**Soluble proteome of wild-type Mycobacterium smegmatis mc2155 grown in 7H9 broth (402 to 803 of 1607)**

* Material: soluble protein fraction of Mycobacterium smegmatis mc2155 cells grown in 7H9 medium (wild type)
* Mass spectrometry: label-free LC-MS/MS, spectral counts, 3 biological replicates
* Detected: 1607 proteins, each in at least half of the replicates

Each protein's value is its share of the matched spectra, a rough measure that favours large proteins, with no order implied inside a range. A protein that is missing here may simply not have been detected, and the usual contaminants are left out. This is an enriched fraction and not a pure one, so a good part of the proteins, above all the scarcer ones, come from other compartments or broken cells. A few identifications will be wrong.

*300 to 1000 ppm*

| Symbol | Accession | Protein name |
| --- | --- | --- |
| A0QQH2 | A0QQH2 | DUF3151 domain-containing protein |
| A0QR73 | A0QR73 | Transcriptional regulator, TetR family protein |
| A0QS74 | A0QS74 | Xylulose kinase |
| A0QSA8 | A0QSA8 | ornithine aminotransferase |
| A0QSA9 | A0QSA9 | Amidinotransferase |
| A0QWD3 | A0QWD3 | 2-hydroxy-6-oxo-6-phenylhexa-2,4-dienoate hydrolase |
| A0QYW5 | A0QYW5 | Hydrolase |
| A0R3I5 | A0R3I5 | Molybdopterin biosynthesis protein |
| A0R656 | A0R656 | Nucleoid-associated protein EspR |
| A0R742 | A0R742 | Homoserine O-acetyltransferase |
| accD3 | I7G8E8 | Carboxyltransferase subunit of acetyl-CoA carboxylase |
| ackA | A0QQK1 | Acetate kinase |
| acpM | A0R0B3 | Meromycolate extension acyl carrier protein |
| adhE1 | I7F4P5 | Zinc-type alcohol dehydrogenase (E subunit) AdhE |
| alc | I7FL39 | Probable allantoicase |
| amiD | I7FF89 | Amidase |
| argB | A0QYT0 | Acetylglutamate kinase |
| argD | A0QYS9 | Acetylornithine aminotransferase |
| argJ | A0QYT1 | Arginine biosynthesis bifunctional protein ArgJ |
| aroA | I7FZ07 | 3-phosphoshikimate 1-carboxyvinyltransferase |
| asd | A0R5N7 | Aspartate-semialdehyde dehydrogenase |
| atpC | A0R1Z9 | ATP synthase epsilon chain |
| atpFH | A0R203 | ATP synthase subunit b-delta |
| atsA | I7G5N7 | Arylsulfatase AtsA |
| atzF | A0QUF4 | Allophanate hydrolase |
| bfrB | A0R647 | Ferritin BfrB |
| bisC | I7G9A9 | Biotin sulfoxide reductase bisC (Molybdopterin oxidoreductase) |
| celA | I7GG38 | Glucanase |
| cinA | A0QY28 | CinA-like protein |
| clpP | I7GDX1 | ATP-dependent Clp protease proteolytic subunit |
| cmk | A0QYQ0 | Cytidylate kinase |
| coaBC | A0QWT2 | Coenzyme A biosynthesis bifunctional protein CoaBC |
| coaD | A0QV16 | Phosphopantetheine adenylyltransferase |
| cobF | A0R3P7 | Precorrin-6A synthase (Deacetylating) |
| cspA | A0R5E1 | Probable cold shock protein A |
| cynT | A0R566 | Carbonic anhydrase |
| cysM | A0R1X2 | O-phosphoserine sulfhydrylase |
| dapE | A0R2G4 | Succinyl-diaminopimelate desuccinylase |
| dat | I7GEU9 | Aminotransferase class IV |
| ddl | A0QUZ7 | D-alanine--D-alanine ligase |
| def | A0QQP8 | Peptide deformylase |
| dgt | O52199 | Deoxyguanosinetriphosphate triphosphohydrolase-like protein |
| dnaX | I7GFL4 | DNA polymerase III subunit gamma/tau |
| dprE2 | A0R610 | Decaprenylphosphoryl-2-keto-beta-D-erythro-pentose reductase |
| dthD | A0QYC2 | D-threitol dehydrogenase |
| dxs | A0QW19 | 1-deoxy-D-xylulose-5-phosphate synthase |
| eltD | A0QXD8 | Erythritol/L-threitol dehydrogenase |
| engA | I7FF59 | GTPase Der |
| fadD19 | A0R4Q2 | Medium/long-chain-fatty-acid--CoA/3-oxocholest-4-en-26-oate--CoA ligase |
| fadD28 | Q2M5K3 | Acyl-CoA synthase |
| fadD6 | I7GER0 | Fatty-acid-CoA ligase FadD6 |
| fadE24 | I7FZC5 | Acyl-CoA dehydrogenase |
| fadE6 | I7FDS5 | Acyl-CoA dehydrogenase FadE6 |
| fbiA | A0QTG2 | Phosphoenolpyruvate transferase |
| fbpB | A0QU51 | Diacylglycerol acyltransferase/mycolyltransferase Ag85B |
| fdxC | I7G6W3 | Ferredoxin |
| ffh | A0QV32 | Signal recognition particle protein |
| fmt | A0QWU2 | Methionyl-tRNA formyltransferase |
| frr | A0QVE0 | Ribosome-recycling factor |
| ftsZ | I7GBM4 | Cell division protein FtsZ |
| galU | I7G7R7 | UTP--glucose-1-phosphate uridylyltransferase |
| garA | A0QYG2 | Glycogen accumulation regulator GarA |
| gcvH | A0QYG3 | Glycine cleavage system H protein |
| glgC | A0R2E1 | Glucose-1-phosphate adenylyltransferase |
| glgM | A0R2E2 | Alpha-maltose-1-phosphate synthase |
| glgX | A0QX62 | Glycogen debranching enzyme GlgX |
| glmS | O68956 | Glutamine--fructose-6-phosphate aminotransferase [isomerizing] |
| glnE | A0R082 | Bifunctional glutamine synthetase adenylyltransferase/adenylyl-removing enzyme |
| greA | A0R2X1 | Transcription elongation factor GreA |
| grpE | A0QQC9 | Protein GrpE |
| hemB | A0QR20 | Delta-aminolevulinic acid dehydratase |
| hemC | A0QR18 | Porphobilinogen deaminase |
| hemE | A0QW23 | Uroporphyrinogen decarboxylase |
| hisG | A0QZX1 | ATP phosphoribosyltransferase |
| hup | Q9ZHC5 | DNA-binding protein HupB |
| hutF | A0QRN5 | Formiminoglutamate deiminase |
| hutI | A0QRN6 | Imidazolonepropionase |
| ideR | I7G7B5 | Iron-dependent repressor IdeR |
| infC | I7GC56 | Translation initiation factor IF-3 |
| kdc | A0R480 | Alpha-keto-acid decarboxylase |
| ksdD | A0R4S9 | 3-oxosteroid 1-dehydrogenase |
| lipA | A0R075 | Lipoyl synthase |
| lipB | A0R074 | Octanoyltransferase |
| map | I7FJS2 | Methionine aminopeptidase |
| mazG | A0R3C4 | Nucleoside triphosphate pyrophosphohydrolase |
| mbtN | I7FZF6 | Acyl-[acyl-carrier-protein] dehydrogenase MbtN |
| mca | A0R2W9 | Mycothiol S-conjugate amidase |
| menD | A0QRG5 | 2-succinyl-5-enolpyruvyl-6-hydroxy-3-cyclohexene-1-carboxylate synthase |
| mhpF | A0R4S7 | Acetaldehyde dehydrogenase 2 |
| miaB | A0QVX5 | tRNA-2-methylthio-N(6)-dimethylallyladenosine synthase |
| mmsB | A0QSJ0 | 3-hydroxyisobutyrate dehydrogenase |
| mshB | A0R2I7 | 1D-myo-inositol 2-acetamido-2-deoxy-alpha-D-glucopyranoside deacetylase |
| mshD | A4ZHT6 | Mycothiol acetyltransferase |
| MSMEG_0071 | A0QNK1 | ESX-1 secretion-associated protein EspK |
| MSMEG_0093 | A0QNM1 | Putative S-adenosyl-L-methionine-dependent methyltransferase MSMEG_0093 |
| MSMEG_0097 | A0QNM5 | Oxidoreductase, zinc-binding dehydrogenase family protein |
| MSMEG_0270 | A0QP47 | Aminoglycoside phosphotransferase |
| MSMEG_0373 | A0QPE8 | 3-ketoacyl-CoA thiolase |
| MSMEG_0539 | A0QPW2 | CRP-like cAMP-activated global transcriptional regulator |
| MSMEG_0580 | A0QQ02 | Acyl-CoA thioesterase |
| MSMEG_0636 | A0QQ58 | SnoaL-like domain-containing protein |
| MSMEG_0639 | A0QQ61 | Oligopeptide transport ATP-binding protein AppF |
| MSMEG_0858 | A0QQS4 | Cell division control protein Cdc48 |
| MSMEG_0862 | A0QQS7 | Molybdopterin molybdenumtransferase |
| MSMEG_0909 | A0QQX4 | Acyl-ACP thioesterase superfamily protein |
| MSMEG_0924 | A0QQY9 | Hydrolase, carbon-nitrogen family protein |
| MSMEG_1030 | A0QR91 | Monooxygenase |
| MSMEG_1046 | A0QRA5 | ABC-type molybdenum transport system, ATPase component |
| MSMEG_1051 | A0QRB0 | Immunogenic protein MPB64/MPT64 |
| MSMEG_1108 | A0QRG4 | Hydrolase, alpha/beta fold family protein |
| MSMEG_1114 | A0QRH0 | Short chain dehydrogenase |
| MSMEG_1255 | A0QRV8 | DNA 3'-5' helicase |
| MSMEG_1340 | A0QS40 | UPF0336 protein MSMEG_1340 |
| MSMEG_1383 | A0QS81 | Endonuclease IV |
| MSMEG_1475 | A0QSG9 | Luciferase-like domain-containing protein |
| MSMEG_1514 | A0QSK8 | Luciferase-like domain-containing protein |
| MSMEG_1548 | A0QSP2 | Propanediol utilization: dehydratase, medium subunit |
| MSMEG_1652 | A0QSZ1 | O-acetylhomoserine sulfhydrylase |
| MSMEG_1695 | A0QT33 | Phosphoglucomutase/phosphomannomutase |
| MSMEG_1701 | A0QT39 | Purine nucleoside phosphorylase |
| MSMEG_1703 | A0QT41 | Amidohydrolase |
| MSMEG_1804 | A0QTD8 | RNA polymerase sigma-F factor |
| MSMEG_1835 | A0QTG7 | TobH protein |
| MSMEG_1873 | A0QTK1 | Thymidylate kinase |
| MSMEG_1946 | A0QTS4 | NAD(+) diphosphatase |
| MSMEG_2083 | A0QU56 | Histidinol-phosphatase |
| MSMEG_2092 | A0QU64 | D-aminopeptidase |
| MSMEG_2207 | A0QUH3 | Probable acetyl-CoA acetyltransferase |
| MSMEG_2249 | A0QUL2 | Luciferase-like domain-containing protein |
| MSMEG_2349 | A0QUV4 | 1,4-alpha-glucan branching enzyme |
| MSMEG_2350 | A0QUV5 | Probable S-adenosylmethionine-dependent methyltransferase MSMEG_2350/MSMEI_2290 |
| MSMEG_2382 | A0QUY6 | 5-carboxymethyl-2-hydroxymuconate delta-isomerase |
| MSMEG_2421 | A0QV23 | OsmC-like protein |
| MSMEG_2451 | A0QV53 | HAD-superfamily protein hydrolase, subfamily protein IIA |
| MSMEG_2475 | A0QV76 | Oxidoreductase YdbC |
| MSMEG_2488 | A0QV89 | [NADP+] succinate-semialdehyde dehydrogenase |
| MSMEG_2528 | A0QVC7 | Glycerate kinase |
| MSMEG_2630 | A0QVM9 | DHH family protein |
| MSMEG_2658 | A0QVQ7 | Beta-lactamase |
| MSMEG_2667 | A0QVR7 | HpcH/HpaI aldolase/citrate lyase family protein, putative |
| MSMEG_2669 | A0QVR8 | Hydrolase |
| MSMEG_2760 | A0QW03 | Polyphosphate glucokinase |
| MSMEG_2766 | A0QW09 | DUF3710 domain-containing protein |
| MSMEG_2771 | A0QW14 | Trk system potassium uptake protein TrkA |
| MSMEG_2788 | A0QW31 | ATP/GTP-binding integral membrane protein |
| MSMEG_2940 | A0QWH1 | Probable transcriptional regulatory protein MSMEG_2940/MSMEI_2866 |
| MSMEG_3137 | A0QX14 | Oxidoreductase |
| MSMEG_3214 | A0QX90 | Restriction endonuclease |
| MSMEG_3246 | A0QXB9 | Transcriptional regulatory protein PdtaR |
| MSMEG_3505 | A0QY21 | amidase |
| MSMEG_3532 | A0QY48 | threonine ammonia-lyase |
| MSMEG_3603 | A0QYB8 | Oxidoreductase, zinc-binding dehydrogenase family protein |
| MSMEG_3604 | A0QYB9 | Sorbitol utilization protein SOU2 |
| MSMEG_3872 | A0QZ25 | Precorrin-8X methylmutase |
| MSMEG_3873 | A0QZ26 | Cobalamin biosynthesis protein cobIJ |
| MSMEG_3950 | A0QZA1 | Universal stress protein MSMEG_3950/MSMEI_3859 |
| MSMEG_4112 | A0QZQ6 | Long-chain-fatty-acid--CoA ligase FadD13 |
| MSMEG_4193 | A0QZY4 | Phosphoglycerate mutase family protein |
| MSMEG_4200 | A0QZZ1 | Peptidase M20 |
| MSMEG_4263 | A0R052 | Cytochrome bc1 complex cytochrome b subunit |
| MSMEG_4299 | A0R088 | Enoyl-CoA hydratase/isomerase |
| MSMEG_4305 | A0R094 | Phosphoglycerate mutase |
| MSMEG_4306 | A0R095 | Uncharacterized protein |
| MSMEG_4313 | A0R0A1 | Glyoxalase/bleomycin resistance protein/dioxygenase |
| MSMEG_4460 | A0R0P5 | acetolactate synthase |
| MSMEG_4688 | A0R1B1 | Uncharacterized protein |
| MSMEG_4717 | A0R1D9 | Carboxyl transferase domain protein |
| MSMEG_4742 | A0R1G3 | Clavaldehyde dehydrogenase |
| MSMEG_4957 | A0R221 | Homoserine dehydrogenase |
| MSMEG_5002 | A0R266 | YhaN AAA domain-containing protein |
| MSMEG_5121 | A0R2I0 | Aminotransferase |
| MSMEG_5136 | A0R2J4 | Helix-turn-helix motif |
| MSMEG_5156 | A0R2L4 | Base excision DNA repair protein, HhH-GPD family protein |
| MSMEG_5185 | A0R2P3 | Enoyl-CoA hydratase PaaB |
| MSMEG_5413 | A0R3B6 | Exopolyphosphatase 2 |
| MSMEG_5512 | A0R3L1 | Magnesium chelatase |
| MSMEG_5520 | A0R3L9 | Luciferase-like domain-containing protein |
| MSMEG_5706 | A0R451 | DNA 3'-5' helicase |
| MSMEG_5707 | A0R452 | Cupin domain protein |
| MSMEG_5733 | A0R478 | Universal stress protein family protein |
| MSMEG_5830 | A0R4H0 | Type 1 encapsulin shell protein |
| MSMEG_5920 | A0R4Q8 | FMN-dependent monooxygenase |
| MSMEG_6003 | A0R4Z1 | Coenzyme A transferase, subunit B |
| MSMEG_6127 | A0R5B0 | Anti-sigma factor antagonist |
| MSMEG_6215 | A0R5J6 | SIMPL domain-containing protein |
| MSMEG_6471 | A0R696 | Glycine/D-amino acid oxidase |
| MSMEG_6941 | A0R7J6 | R3H domain-containing protein |
| MSMEI_0217 | I7FCR3 | O-methyltransferase |
| MSMEI_0231 | I7FVU5 | CoA binding domain protein |
| MSMEI_0364 | I7F5F7 | MaoC-like dehydratase |
| MSMEI_0612 | I7FDU9 | Amidohydrolase 2 |
| MSMEI_0621 | I7FWQ6 | FAD dependent oxidoreductase |
| MSMEI_0624 | I7F683 | Oligopeptide/dipeptide ABC transporter, ATPase subunit |
| MSMEI_0673 | I7FE09 | Iron-sulfur-binding reductase |
| MSMEI_0766 | I7G2D5 | Aminotransferase class III |
| MSMEI_0846 | I7G2K2 | HAD-superfamily hydrolase, subfamily IIA |
| MSMEI_0893 | I7FEU6 | Polyphosphate kinase-2-related domain-containing protein |
| MSMEI_0908 | I7FEW0 | Short-chain dehydrogenase/reductase SDR |
| MSMEI_0973 | I7FF19 | Acetyltransferase, GNAT family |
| MSMEI_0987 | I7FIU5 | NADPH-dependent FMN reductase |
| MSMEI_1204 | I7F7X4 | Type III restriction enzyme |
| MSMEI_1207 | I7FFP2 | NifS-like class-V aminotransferase, probable cysteine desulfurase |
| MSMEI_1210 | I7G3E1 | 3'-phosphoadenosine 5'-phosphosulfate sulfotransferase (PAPS reductase)/FAD synthetase |
| MSMEI_1212 | I7FFP8 | Swt1-like HEPN domain-containing protein |
| MSMEI_1229 | I7F7Z3 | Uncharacterized protein |
| MSMEI_1247 | I7FFT2 | SEC-C motif domain protein |
| MSMEI_1296 | I7FXY9 | Glyoxalase II, GloB |
| MSMEI_1304 | I7FFY1 | UPF0336 protein MSMEI_1304 |
| MSMEI_1480 | I7FGH9 | Response regulator receiver modulated FAD-dependent pyridine nucleotide-disulfide oxidoreductase |
| MSMEI_1595 | I7FGU0 | FHA domain containing protein |
| MSMEI_1617 | I7G647 | Exodeoxyribonuclease III Xth |
| MSMEI_1768 | I7F9I8 | Acetyl-/propionyl-coenzyme A carboxylase AccE5 |
| MSMEI_2029 | I7FAC0 | Alpha/beta hydrolase fold protein |
| MSMEI_2110 | I7FAK0 | Aldehyde Dehydrogenase |
| MSMEI_2149 | I7G7I0 | MaoC-like dehydratase |
| MSMEI_2321 | I7G6E2 | Secretory lipase |
| MSMEI_2334 | I7FZX1 | Cys/Met metabolism pyridoxal-phosphate-dependent enzyme |
| MSMEI_2382 | I7FBG0 | DUF2469 family protein |
| MSMEI_2427 | I7FBL3 | (S)-3-amino-2-methylpropionate transaminase |
| MSMEI_2452 | I7FBN4 | Siderophore-interacting protein |
| MSMEI_2678 | I7G7B0 | Conserved hypothetical alanine and leucine rich protein |
| MSMEI_2924 | I7FKZ5 | DUF885 domain-containing protein |
| MSMEI_3175 | I7FLM8 | Acyl-CoA dehydrogenase |
| MSMEI_3224 | I7G1M3 | tryptophan synthase |
| MSMEI_3575 | I7FMU4 | LysM domain protein |
| MSMEI_3664 | I7GAE4 | HAD-superfamily hydrolase, subfamily IIA |
| MSMEI_3722 | I7GAK0 | UspA domain protein |
| MSMEI_3771 | I7GCB4 | Amidohydrolase 3 |
| MSMEI_3819 | I7G3W4 | Thioesterase |
| MSMEI_3854 | I7G3Z3 | UspA domain protein |
| MSMEI_3860 | I7FNN4 | Uncharacterized protein |
| MSMEI_3870 | I7FNP4 | L-lactate 2-monooxygenase |
| MSMEI_3878 | I7GB01 | N-methylhydantoinase |
| MSMEI_4026 | I7GCW9 | Short-chain dehydrogenase/reductase SDR |
| MSMEI_4094 | I7G4K0 | DUF3090 domain-containing protein |
| MSMEI_4116 | I7FPD2 | Glutamine amidotransferase class-I |
| MSMEI_4221 | I7G4W9 | DUF3052 domain-containing protein |
| MSMEI_4237 | I7FPQ1 | Beta-lactamase |
| MSMEI_4264 | I7FH52 | Formamidase |
| MSMEI_4353 | I7FQ28 | CalR5 |
| MSMEI_4467 | I7GCI6 | Phosphoglycerate mutase |
| MSMEI_4529 | I7FQH6 | PfkB |
| MSMEI_4598 | I7GDZ5 | Acyl-CoA dehydrogenase FadE19 |
| MSMEI_4605 | I7GCS8 | NADP-dependent 3-hydroxy acid dehydrogenase YdfG |
| MSMEI_4635 | I7GE21 | Peptidase M20 |
| MSMEI_4784 | I7G6B0 | Nicotinate phosphoribosyltransferase |
| MSMEI_4902 | I7GDC7 | Luciferase-like monooxygenase |
| MSMEI_4937 | I7GDG4 | Citrate (Pro-3S)-lyase |
| MSMEI_5048 | I7G701 | 2-nitropropane dioxygenase NPD |
| MSMEI_5050 | I7GEX0 | Alpha-methylacyl-CoA racemase |
| MSMEI_5105 | I7GF07 | Pyridoxamine 5'-phosphate oxidase-related, FMN-binding protein |
| MSMEI_5190 | I7GF71 | Formamidase |
| MSMEI_5264 | I7G7L1 | MPT63-like domain-containing protein |
| MSMEI_5462 | I7G8B8 | GCN5-related N-acetyltransferase |
| MSMEI_5509 | I7GFL3 | Epoxide hydrolase |
| MSMEI_5515 | I7FKY7 | Peptidyl-prolyl cis-trans isomerase |
| MSMEI_5530 | I7FL00 | Glyoxalase/bleomycin resistance protein/dioxygenase |
| MSMEI_5574 | I7GFN8 | Uncharacterized protein |
| MSMEI_5584 | I7GFP2 | Cyclase/dehydrase |
| MSMEI_5642 | I7G8V2 | Glycine cleavage T protein (Aminomethyl transferase) |
| MSMEI_5676 | I7GEX7 | Beta-lactamase-like protein |
| MSMEI_5776 | I7GFW3 | DNA 3'-5' helicase |
| MSMEI_5838 | I7GF94 | Short-chain dehydrogenase/reductase SDR |
| MSMEI_5928 | I7GFE7 | Antibiotic biosynthesis monooxygenase |
| MSMEI_5939 | I7GA12 | Conserved alanine and leucine rich protein |
| MSMEI_6017 | I7GG66 | Mandelate racemase/muconate lactonizing protein (Galactonate dehydratase) |
| MSMEI_6047 | I7FUC6 | Acyl-CoA thioesterase |
| MSMEI_6285 | I7GFT1 | Luciferase-like protein |
| MSMEI_6506 | I7GBF0 | Acyl CoA dehydrogenase |
| MSMEI_6692 | I7FVX0 | Aldehyde Dehydrogenase |
| MSMEI_6722 | I7FVZ5 | Coenzyme F420-dependent N5 N10-methylene tetrahydromethanopterin reductase-like protein |
| murA | I7FIQ1 | UDP-N-acetylglucosamine 1-carboxyvinyltransferase |
| murC | A0R015 | UDP-N-acetylmuramate--L-alanine ligase |
| murE | A0R021 | UDP-N-acetylmuramoyl-L-alanyl-D-glutamate--2,6-diaminopimelate ligase |
| murF | I7FPE5 | UDP-N-acetylmuramoyl-tripeptide--D-alanyl-D-alanine ligase |
| nadA | I7G8R1 | Quinolinate synthase |
| nadC | A0QX77 | Nicotinate-nucleotide pyrophosphorylase [carboxylating] |
| ndh | A0QYD6 | NADH:ubiquinone reductase (non-electrogenic) |
| ndk | O85501 | Nucleoside diphosphate kinase |
| otsA | A0R4M9 | Trehalose-6-phosphate synthase |
| papA3 | Q2M5K5 | PapA3 |
| parB | I7GC04 | Chromosome-partitioning protein parB |
| pca | I7FNQ9 | Pyruvate carboxylase |
| pcaH | A0QVK0 | Protocatechuate 3,4-dioxygenase, beta subunit |
| pcnB | I7GBZ5 | Poly(A) polymerase PcnA |
| pdxH | A0R420 | Pyridoxine/pyridoxamine 5'-phosphate oxidase |
| pgl | A0QWX6 | 6-phosphogluconolactonase |
| pheA | A0R643 | Prephenate dehydratase |
| poxB | A0QZB5 | Pyruvate dehydrogenase [ubiquinone] |
| ppa | I7FU54 | Inorganic pyrophosphatase |
| ppm1 | A0QZ12 | Polyprenol monophosphomannose synthase |
| ppnK | I7FN33 | NAD kinase |
| prrA | A0R407 | Transcriptional regulatory protein PrrA |
| pta | I7FWZ7 | Phosphate acetyltransferase |
| purM | A0R4D8 | Phosphoribosylformylglycinamidine cyclo-ligase |
| purQ | I7FTA1 | Phosphoribosylformylglycinamidine synthase subunit PurQ |
| purU | I7FIK2 | Formyltetrahydrofolate deformylase |
| pyrB | A0QWS1 | Aspartate carbamoyltransferase catalytic subunit |
| pyrC | I7GAC5 | Dihydroorotase |
| qcrA | I7GD61 | Cytochrome bc1 complex Rieske iron-sulfur subunit |
| rhlE | I7G5C3 | RNA helicase |
| rho | I7G6F1 | Transcription termination factor Rho |
| rmlB | A0QSK6 | dTDP-glucose 4,6-dehydratase |
| rmlD | A0QTF8 | dTDP-4-dehydrorhamnose reductase |
| rnj | A0QVT2 | Ribonuclease J |
| rpe | A0QWU4 | Ribulose-phosphate 3-epimerase |
| rph | A0R1W8 | Ribonuclease PH |
| rplA | A0QS46 | Large ribosomal subunit protein uL1 |
| rplF | A0QSG4 | Large ribosomal subunit protein uL6 |
| rplI | A0R7F6 | Large ribosomal subunit protein bL9 |
| rplL | I7G5C1 | Large ribosomal subunit protein bL12 |
| rplM | A0QSP8 | Large ribosomal subunit protein uL13 |
| rplS | A0QV42 | Large ribosomal subunit protein bL19 |
| rplX | A0QSG0 | Large ribosomal subunit protein uL24 |
| rpmC | A0QSD9 | Large ribosomal subunit protein uL29 |
| rpsC | A0QSD7 | Small ribosomal subunit protein uS3 |
| rpsE | A0QSG6 | Small ribosomal subunit protein uS5 |
| rpsF | A0R7F9 | Small ribosomal subunit protein bS6 |
| rpsG | A0QS97 | Small ribosomal subunit protein uS7 |
| rpsH | A0QSG3 | Small ribosomal subunit protein uS8 |
| rpsO | A0QVQ3 | Small ribosomal subunit protein uS15 |
| serB | A0QRA0 | phosphoserine phosphatase |
| sufC | A0QX01 | FeS assembly ATPase SufC |
| sugC | I7FJ82 | Trehalose import ATP-binding protein SugC |
| tam | I7G3M9 | Trans-aconitate 2-methyltransferase |
| tatD | I7G7N5 | TatD-related deoxyribonuclease |
| tesB | A0QWG9 | Acyl-CoA thioesterase 2 |
| tgt | A0R5U3 | Queuine tRNA-ribosyltransferase |
| thrB | A0R219 | Homoserine kinase |
| thyA | A0QVR9 | Thymidylate synthase |
| tpx | A0QXZ5 | Thiol peroxidase |
| trpA | I7FLJ2 | Tryptophan synthase alpha chain |
| trx | A0QX15 | Thioredoxin |
| ung | A0QV01 | Uracil-DNA glycosylase |
| uvrB | A0QYX0 | UvrABC system protein B |
| whiA | A0QWV9 | Probable cell division protein WhiA |
| xth | A0QQP5 | Exodeoxyribonuclease III |

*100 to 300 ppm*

| Symbol | Accession | Name |
| --- | --- | --- |
| A0QNQ9 | A0QNQ9 | Long-chain-fatty-acid--CoA ligase FadD13 |
| A0QR88 | A0QR88 | Luciferase-like domain-containing protein |
| A0QXZ4 | A0QXZ4 | Aminopyrimidine aminohydrolase |
| A0R0N9 | A0R0N9 | L-threonine aldolase, low-specificity |
| aroB | I7G891 | 3-dehydroquinate synthase |
| cobT | A0R064 | Nicotinate-nucleotide--dimethylbenzimidazole phosphoribosyltransferase |
| cysH | A0R0W2 | Adenosine 5'-phosphosulfate reductase |
| cysNC | A0R241 | Multifunctional fusion protein |
| dnaE1 | I7FDH2 | DNA polymerase III subunit alpha |
| echA12 | I7G1B9 | Enoyl-CoA hydratase |
| fabG2 | I7G7I4 | 3-oxoacyl-acyl-carrier protein reductase fabG2 |
| fbpC | I7G354 | Secreted antigen 85-C FbpC |
| infB | I7FJV9 | Translation initiation factor IF-2 |
| iunH | I7FYH7 | Inosine-uridine nucleoside hydrolase, IunH |
| lsr2 | I7GA06 | Nucleoid-associated protein Lsr2 |
| MSMEG_0067 | A0QNJ7 | CobQ/CobB/MinD/ParA nucleotide binding domain-containing protein |
| MSMEG_0717 | A0QQD7 | Aldose 1-epimerase subfamily protein |
| MSMEG_0760 | A0QQH8 | Acyl-coenzyme A thioesterase THEM4 |
| MSMEG_1097 | A0QRF4 | 4,4'-diaponeurosporenoate glycosyltransferase |
| MSMEG_1680 | A0QT18 | Fimbrial assembly protein FimA |
| MSMEG_1734 | A0QT68 | Gamma-glutamylcyclotransferase |
| MSMEG_1934 | A0QTR2 | ATP-binding protein |
| MSMEG_1996 | A0QTX2 | N5,N10-methylenetetrahydromethanopterin reductase-related protein |
| MSMEG_2027 | A0QU01 | Nitroreductase |
| MSMEG_2415 | A0QV17 | Hemerythrin HHE cation binding region |
| MSMEG_2468 | A0QV70 | L-carnitine dehydratase/bile acid-inducible protein F |
| MSMEG_2769 | A0QW13 | Trk system potassium uptake protein TrkA |
| MSMEG_3226 | A0QXA2 | Glutamate synthase, NADH/nadph, small subunit |
| MSMEG_3253 | A0QXC6 | SalK |
| MSMEG_3426 | A0QXU2 | Short chain dehydrogenase |
| MSMEG_3430 | A0QXU6 | SAM-dependent methyltransferase |
| MSMEG_3576 | A0QY91 | Alpha-amylase 3 |
| MSMEG_3645 | A0QYG0 | BFN domain-containing protein |
| MSMEG_4698 | A0R1C1 | Thioesterase |
| MSMEG_4976 | A0R239 | Isochorismatase hydrolase |
| MSMEG_5209 | A0R2R7 | Hydrolase, alpha/beta fold family protein |
| MSMEG_5792 | A0R4D2 | Peroxynitrite isomerase 2 |
| MSMEG_5923 | A0R4R1 | Acetyl-CoA acetyltransferase |
| MSMEG_5940 | A0R4S8 | 2-keto-4-pentenoate hydratase |
| MSMEG_6037 | A0R523 | 2-hydroxy-6-ketonona-2,4-dienedioic acid hydrolase |
| MSMEG_6362 | A0R5Y8 | Quinone oxidoreductase |
| MSMEG_6875 | A0R7D9 | Endoribonuclease L-PSP family protein |
| MSMEI_0116 | I7FCH9 | Transcriptional regulatory protein (Possibly TetR-family) |
| MSMEI_0916 | I7G2R8 | Exopolyphosphatase 1 |
| MSMEI_0957 | I7FXE1 | Two-component system response regulator |
| MSMEI_2430 | I7FJI8 | Decarboxylase |
| MSMEI_2541 | I7G8W1 | 3-carboxy-cis,cis-muconate cycloisomerase |
| MSMEI_2584 | I7G0F5 | Metallophosphoesterase |
| MSMEI_2588 | I7G721 | Alkanesulfonate monooxygenase |
| MSMEI_3059 | I7FLC5 | ABC transporter related protein |
| MSMEI_3079 | I7FLE2 | LAO/AO transport system ATPase |
| MSMEI_3543 | I7GA35 | Thioesterase superfamily protein |
| MSMEI_3655 | I7G3I3 | NTP pyrophosphohydrolase including oxidative damage repair enzymes |
| MSMEI_4029 | I7G4F7 | Methyltransferase type 11 |
| MSMEI_4194 | I7GBS9 | Tripeptidyl-peptidase B Serine peptidase MEROPS family S33 |
| MSMEI_4424 | I7FQA7 | Major membrane protein I (MMP-I) |
| MSMEI_4858 | I7G6I0 | Beta-carbonic anhydrase 1 |
| MSMEI_5631 | I7GEU0 | Transcriptional regulatory protein glnR |
| MSMEI_5762 | I7GF46 | Lipid transfer protein or keto acyl-CoA thiolase Ltp4 |
| MSMEI_6728 | I7GGS2 | Short-chain dehydrogenase/reductase SDR |
| pepQ | I7FL25 | Cytoplasmic peptidase PepQ |
| purF | I7GEV3 | Amidophosphoribosyltransferase |
| ribD | I7FD80 | Riboflavin biosynthesis protein RibD |
| sirR | I7G0F8 | Manganese transport regulator |
| thpA | A0QYB5 | D-threitol-binding protein |